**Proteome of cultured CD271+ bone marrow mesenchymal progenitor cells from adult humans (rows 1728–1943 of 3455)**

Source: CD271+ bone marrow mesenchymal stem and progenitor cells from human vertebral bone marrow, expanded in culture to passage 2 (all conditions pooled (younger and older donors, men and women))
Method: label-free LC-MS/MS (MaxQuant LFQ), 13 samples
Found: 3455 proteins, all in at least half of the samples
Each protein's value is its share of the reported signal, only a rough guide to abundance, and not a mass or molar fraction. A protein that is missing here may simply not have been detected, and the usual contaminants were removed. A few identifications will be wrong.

1728. SNRPB2, U2 small nuclear ribonucleoprotein B''; 55 ppm
1729. RFTN1, Raftlin; 55 ppm
1730. MAPK14, Mitogen-activated protein kinase 14; 55 ppm
1731. RRM1, Ribonucleoside-diphosphate reductase large subunit; 55 ppm
1732. COPZ2, Coatomer subunit zeta-2; 55 ppm
1733. CLINT1, Clathrin interactor 1; 54 ppm
1734. ADGRE5, Adhesion G protein-coupled receptor E5; 54 ppm
1735. NUP93, Nuclear pore complex protein Nup93; 54 ppm
1736. LSM4, U6 snRNA-associated Sm-like protein LSm4; 54 ppm
1737. IMPA1, Inositol monophosphatase 1; 54 ppm
1738. TBRG4, FAST kinase domain-containing protein 4; 54 ppm, found in 10 of 13
1739. MTX2, Metaxin-2; 54 ppm
1740. SLC30A7, Zinc transporter 7; 54 ppm, found in 12 of 13
1741. DIABLO, Diablo IAP-binding mitochondrial protein; 54 ppm, found in 12 of 13
1742. ALDH2, Aldehyde dehydrogenase, mitochondrial; 54 ppm, found in 11 of 13
1743. BRIX1, Ribosome biogenesis protein BRX1 homolog; 54 ppm
1744. NEK7, Serine/threonine-protein kinase Nek7; 54 ppm
1745. NT5C, 5'(3')-deoxyribonucleotidase, cytosolic type; 54 ppm, found in 12 of 13
1746. IAH1, Isoamyl acetate-hydrolyzing esterase 1 homolog; 54 ppm
1747. SELENOF, Selenoprotein F; 54 ppm, found in 12 of 13
1748. FAM98B, Protein FAM98B; 54 ppm
1749. IRGQ, Immunity-related GTPase family Q protein; 54 ppm, found in 12 of 13
1750. SCAMP3, Secretory carrier-associated membrane protein 3; 54 ppm
1751. SUPT6H, Transcription elongation factor SPT6; 54 ppm
1752. GRPEL1, GrpE protein homolog 1, mitochondrial; 54 ppm
1753. PITPNA, Phosphatidylinositol transfer protein alpha isoform; 54 ppm
1754. USP7, Ubiquitin carboxyl-terminal hydrolase 7; 54 ppm
1755. IGF2BP3, Insulin-like growth factor 2 mRNA-binding protein 3; 54 ppm, found in 7 of 13
1756. HLA-B, HLA class I histocompatibility antigen, B alpha chain; 54 ppm, found in 9 of 13
1757. YAP1, Transcriptional coactivator YAP1; 54 ppm
1758. SEC11A, Signal peptidase complex catalytic subunit SEC11A; 54 ppm
1759. SNRNP40, U5 small nuclear ribonucleoprotein 40 kDa protein; 53 ppm
1760. NDUFV1, NADH dehydrogenase [ubiquinone] flavoprotein 1, mitochondrial; 53 ppm
1761. NENF, Neudesin; 53 ppm
1762. MPI, Mannose-6-phosphate isomerase; 53 ppm
1763. SRRT, Serrate RNA effector molecule homolog; 53 ppm
1764. PLPBP, Pyridoxal phosphate homeostasis protein; 53 ppm
1765. CEBPZ, CCAAT/enhancer-binding protein zeta; 53 ppm, found in 10 of 13
1766. CUL2, Cullin-2; 53 ppm
1767. ITGA3, Integrin alpha-3; 53 ppm
1768. IFI16, Gamma-interferon-inducible protein 16; 53 ppm
1769. SNAP23, Synaptosomal-associated protein 23; 53 ppm
1770. PRPF40A, Pre-mRNA-processing factor 40 homolog A; 53 ppm
1771. MESD, LRP chaperone MESD; 53 ppm
1772. WDR18, WD repeat-containing protein 18; 53 ppm, found in 12 of 13
1773. FIP1L1, Pre-mRNA 3'-end-processing factor FIP1; 53 ppm, found in 12 of 13
1774. ARSA, Arylsulfatase A; 53 ppm
1775. POLR2E, DNA-directed RNA polymerases I, II, and III subunit RPABC1; 53 ppm
1776. HEXA, Beta-hexosaminidase subunit alpha; 53 ppm
1777. DTYMK, Thymidylate kinase; 53 ppm
1778. CHCHD3, MICOS complex subunit MIC19; 53 ppm
1779. BRK1, Protein BRICK1; 53 ppm, found in 10 of 13
1780. MCM2, DNA replication licensing factor MCM2; 53 ppm, found in 11 of 13
1781. ABI1, Abl interactor 1; 53 ppm
1782. SNX12, Sorting nexin-12; 52 ppm
1783. TIMM13, Mitochondrial import inner membrane translocase subunit Tim13; 52 ppm
1784. TRIP10, Cdc42-interacting protein 4; 52 ppm, found in 8 of 13
1785. NUP214, Nuclear pore complex protein Nup214; 52 ppm
1786. SWAP70, Switch-associated protein 70; 52 ppm
1787. PHLDB1, Pleckstrin homology-like domain family B member 1; 52 ppm
1788. THOP1, Thimet oligopeptidase; 52 ppm
1789. HAT1, Histone acetyltransferase type B catalytic subunit; 52 ppm
1790. ATP2B1, Plasma membrane calcium-transporting ATPase 1; 52 ppm
1791. MCM6, DNA replication licensing factor MCM6; 52 ppm, found in 12 of 13
1792. WDR77, Methylosome protein WDR77; 52 ppm
1793. SEMA7A, Semaphorin-7A; 52 ppm, found in 11 of 13
1794. IPO8, Importin-8; 52 ppm, found in 12 of 13
1795. PRNP, Major prion protein; 52 ppm, found in 11 of 13
1796. KYAT3, Kynurenine--oxoglutarate transaminase 3; 52 ppm
1797. YKT6, Synaptobrevin homolog YKT6; 52 ppm
1798. ARHGAP35, Rho GTPase-activating protein 35; 51 ppm
1799. DST, Dystonin; 51 ppm
1800. CTBP2, C-terminal-binding protein 2; 51 ppm
1801. PNN, Pinin; 51 ppm
1802. TUBG1/TUBG2, Tubulin gamma-1 chain; 51 ppm
1803. SLC12A4, Solute carrier family 12 member 4; 51 ppm
1804. SLC25A1, Tricarboxylate transport protein, mitochondrial; 51 ppm
1805. PARP4, Protein mono-ADP-ribosyltransferase PARP4; 51 ppm
1806. RAPH1, Ras-associated and pleckstrin homology domains-containing protein 1; 51 ppm
1807. SKIC2, Superkiller complex protein 2; 51 ppm
1808. ATXN10, Ataxin-10; 51 ppm
1809. SCRN1, Secernin-1; 51 ppm
1810. NDUFS2, NADH dehydrogenase [ubiquinone] iron-sulfur protein 2, mitochondrial; 51 ppm
1811. MEMO1, Protein MEMO1; 51 ppm
1812. CNPY3, Protein canopy homolog 3; 51 ppm
1813. SMC1A, Structural maintenance of chromosomes protein 1A; 51 ppm
1814. SRSF5, Serine/arginine-rich splicing factor 5; 51 ppm
1815. TRA2A, Transformer-2 protein homolog alpha; 51 ppm
1816. SMAP, Small acidic protein; 51 ppm, found in 12 of 13
1817. NOP2, 28S rRNA (cytosine(4447)-C(5))-methyltransferase; 51 ppm, found in 11 of 13
1818. HEBP2, Heme-binding protein 2; 51 ppm
1819. EXOSC7, Exosome complex component RRP42; 51 ppm, found in 11 of 13
1820. SRPRA, Signal recognition particle receptor subunit alpha; 51 ppm
1821. TSNAX, Translin-associated protein X; 50 ppm
1822. AIFM1, Apoptosis-inducing factor 1, mitochondrial; 50 ppm
1823. NEXN, Nexilin; 50 ppm
1824. FHIP2A, FHF complex subunit HOOK interacting protein 2A; 50 ppm
1825. NDUFS3, NADH dehydrogenase [ubiquinone] iron-sulfur protein 3, mitochondrial; 50 ppm
1826. NUP160, Nuclear pore complex protein Nup160; 50 ppm
1827. TOMM34, Mitochondrial import receptor subunit TOM34; 50 ppm, found in 11 of 13
1828. U2SURP, U2 snRNP-associated SURP motif-containing protein; 50 ppm, found in 12 of 13
1829. MAP7D1, MAP7 domain-containing protein 1; 50 ppm
1830. MAP2K3, Dual specificity mitogen-activated protein kinase kinase 3; 50 ppm
1831. MAVS, Mitochondrial antiviral-signaling protein; 50 ppm, found in 12 of 13
1832. TBL1XR1, F-box-like/WD repeat-containing protein TBL1XR1; 50 ppm
1833. COMMD3, COMM domain-containing protein 3; 50 ppm
1834. ABCF2, ATP-binding cassette sub-family F member 2; 50 ppm
1835. UTRN, Utrophin; 50 ppm
1836. SCCPDH, Saccharopine dehydrogenase-like oxidoreductase; 50 ppm
1837. SF3A2, Splicing factor 3A subunit 2; 50 ppm, found in 12 of 13
1838. BGN, Biglycan; 50 ppm
1839. RABL6, Rab-like protein 6; 50 ppm
1840. CRKL, Crk-like protein; 49 ppm
1841. COMMD8, COMM domain-containing protein 8; 49 ppm, found in 12 of 13
1842. OSBP, Oxysterol-binding protein 1; 49 ppm
1843. PIN4, Peptidyl-prolyl cis-trans isomerase NIMA-interacting 4; 49 ppm
1844. SKIC3, Superkiller complex protein 3; 49 ppm
1845. PSMB8, Proteasome subunit beta type-8; 49 ppm
1846. ASS1, Argininosuccinate synthase; 49 ppm, found in 12 of 13
1847. RBM4, RNA-binding protein 4; 49 ppm
1848. SPG11, Spatacsin; 49 ppm, found in 12 of 13
1849. QKI, KH domain-containing RNA-binding protein QKI; 49 ppm
1850. CDK1, Cyclin-dependent kinase 1; 49 ppm, found in 11 of 13
1851. KTN1, Kinectin; 49 ppm
1852. H3-7, Histone H3-7; 49 ppm, found in 11 of 13
1853. PLXND1, Plexin-D1; 49 ppm, found in 12 of 13
1854. TBL2, Transducin beta-like protein 2; 49 ppm
1855. PRKRA, Interferon-inducible double-stranded RNA-dependent protein kinase activator A; 49 ppm
1856. YTHDF3, YTH domain-containing family protein 3; 49 ppm
1857. ZNRD2, Protein ZNRD2; 49 ppm
1858. UBTF, Nucleolar transcription factor 1; 49 ppm
1859. KGD4, Alpha-ketoglutarate dehydrogenase component 4; 48 ppm, found in 12 of 13
1860. DYNLL2, Dynein light chain 2, cytoplasmic; 48 ppm
1861. ZNF207, BUB3-interacting and GLEBS motif-containing protein ZNF207; 48 ppm
1862. RAB32, Ras-related protein Rab-32; 48 ppm
1863. SHOC2, Leucine-rich repeat protein SHOC-2; 48 ppm, found in 12 of 13
1864. TMEM167A, Protein kish-A; 48 ppm
1865. ERAP1, Endoplasmic reticulum aminopeptidase 1; 48 ppm
1866. GNPDA2, Glucosamine-6-phosphate deaminase 2; 48 ppm, found in 12 of 13
1867. RCC2, Protein RCC2; 48 ppm
1868. NUP107, Nuclear pore complex protein Nup107; 48 ppm
1869. CDC42BPB, Serine/threonine-protein kinase MRCK beta; 48 ppm
1870. GNB4, Guanine nucleotide-binding protein subunit beta-4; 48 ppm
1871. PRPF31, U4/U6 small nuclear ribonucleoprotein Prp31; 48 ppm
1872. ERLIN1, Erlin-1; 48 ppm, found in 12 of 13
1873. FXR2, RNA-binding protein FXR2; 48 ppm
1874. EPB41L2, Band 4.1-like protein 2; 48 ppm
1875. GBP1, Guanylate-binding protein 1; 48 ppm
1876. NDUFB5, NADH dehydrogenase [ubiquinone] 1 beta subcomplex subunit 5, mitochondrial; 48 ppm, found in 7 of 13
1877. SEPHS1, Selenide, water dikinase 1; 48 ppm
1878. RAB5A, Ras-related protein Rab-5A; 48 ppm, found in 11 of 13
1879. MGLL, Monoglyceride lipase; 48 ppm, found in 11 of 13
1880. SP100, Nuclear autoantigen Sp-100; 48 ppm
1881. CNIH4, Protein cornichon homolog 4; 48 ppm, found in 8 of 13
1882. NUP155, Nuclear pore complex protein Nup155; 48 ppm
1883. FADD, FAS-associated death domain protein; 48 ppm, found in 10 of 13
1884. STUB1, E3 ubiquitin-protein ligase CHIP; 47 ppm
1885. UBXN4, UBX domain-containing protein 4; 47 ppm, found in 11 of 13
1886. CDH2, Cadherin-2; 47 ppm, found in 12 of 13
1887. AGK, Acylglycerol kinase, mitochondrial; 47 ppm, found in 12 of 13
1888. NHP2, H/ACA ribonucleoprotein complex subunit 2; 47 ppm
1889. NEK9, Serine/threonine-protein kinase Nek9; 47 ppm
1890. PMVK, Phosphomevalonate kinase; 47 ppm
1891. H1-10, Histone H1.10; 47 ppm
1892. ATL2, Atlastin-2; 47 ppm, found in 12 of 13
1893. PWP1, Periodic tryptophan protein 1 homolog; 47 ppm
1894. MYLK, Myosin light chain kinase, smooth muscle; 47 ppm
1895. DPP9, Dipeptidyl peptidase 9; 47 ppm
1896. SLC25A24, Mitochondrial adenyl nucleotide antiporter SLC25A24; 47 ppm
1897. NUDT2, Bis(5'-nucleosyl)-tetraphosphatase [asymmetrical]; 47 ppm, found in 12 of 13
1898. IGF2R, Cation-independent mannose-6-phosphate receptor; 47 ppm, found in 12 of 13
1899. DOCK8, Dedicator of cytokinesis protein 8; 47 ppm, found in 7 of 13
1900. REEP5, Receptor expression-enhancing protein 5; 47 ppm, found in 11 of 13
1901. NDUFB9, NADH dehydrogenase [ubiquinone] 1 beta subcomplex subunit 9; 47 ppm, found in 11 of 13
1902. HS1BP3, HCLS1-binding protein 3; 47 ppm
1903. NNT, NAD(P) transhydrogenase, mitochondrial; 47 ppm
1904. NCAPH, Condensin complex subunit 2; 47 ppm, found in 10 of 13
1905. SLC2A1, Solute carrier family 2, facilitated glucose transporter member 1; 47 ppm
1906. USP4, Ubiquitin carboxyl-terminal hydrolase 4; 47 ppm
1907. RAB3GAP1, Rab3 GTPase-activating protein catalytic subunit; 47 ppm
1908. LACTB, Serine beta-lactamase-like protein LACTB, mitochondrial; 46 ppm
1909. PAFAH1B3, Platelet-activating factor acetylhydrolase IB subunit alpha1; 46 ppm
1910. LSM1, U6 snRNA-associated Sm-like protein LSm1; 46 ppm
1911. OPTN, Optineurin; 46 ppm, found in 12 of 13
1912. FNDC3B, Fibronectin type III domain-containing protein 3B; 46 ppm
1913. IRF2BP2, Interferon regulatory factor 2-binding protein 2; 46 ppm, found in 12 of 13
1914. MICOS13, MICOS complex subunit MIC13; 46 ppm
1915. H6PD, GDH/6PGL endoplasmic bifunctional protein; 46 ppm
1916. NOTCH2, Neurogenic locus notch homolog protein 2; 46 ppm
1917. RAB3B, Ras-related protein Rab-3B; 46 ppm
1918. SRP19, Signal recognition particle 19 kDa protein; 46 ppm
1919. FAM91A1, Protein FAM91A1; 46 ppm, found in 12 of 13
1920. MRPL46, Large ribosomal subunit protein mL46; 46 ppm, found in 12 of 13
1921. MYO1E, Unconventional myosin-Ie; 46 ppm
1922. FAH, Fumarylacetoacetase; 46 ppm
1923. ECI2, Enoyl-CoA delta isomerase 2; 46 ppm
1924. FKBP8, Peptidyl-prolyl cis-trans isomerase FKBP8; 46 ppm
1925. KIFBP, KIF-binding protein; 46 ppm
1926. L3HYPDH, Trans-3-hydroxy-L-proline dehydratase; 46 ppm, found in 12 of 13
1927. GIPC1, PDZ domain-containing protein GIPC1; 46 ppm
1928. C11orf68, UPF0696 protein C11orf68; 46 ppm
1929. HECTD1, E3 ubiquitin-protein ligase HECTD1; 46 ppm
1930. PPP4R1, Serine/threonine-protein phosphatase 4 regulatory subunit 1; 45 ppm
1931. IFT25, Intraflagellar transport protein 25 homolog; 45 ppm
1932. SLC1A4, Neutral amino acid transporter A; 45 ppm, found in 12 of 13
1933. EGFR, Epidermal growth factor receptor; 45 ppm
1934. NES, Nestin; 45 ppm, found in 9 of 13
1935. GGCT, Gamma-glutamylcyclotransferase; 45 ppm
1936. BCL2L13, Bcl-2-like protein 13; 45 ppm, found in 12 of 13
1937. CNOT1, CCR4-NOT transcription complex subunit 1; 45 ppm
1938. PPP4C, Serine/threonine-protein phosphatase 4 catalytic subunit; 45 ppm
1939. TOR1AIP1, Torsin-1A-interacting protein 1; 45 ppm
1940. MTHFD1L, Monofunctional C1-tetrahydrofolate synthase, mitochondrial; 45 ppm
1941. MYO1D, Unconventional myosin-Id; 45 ppm
1942. ANKFY1, Rabankyrin-5; 45 ppm
1943. NDUFS8, NADH dehydrogenase [ubiquinone] iron-sulfur protein 8, mitochondrial; 45 ppm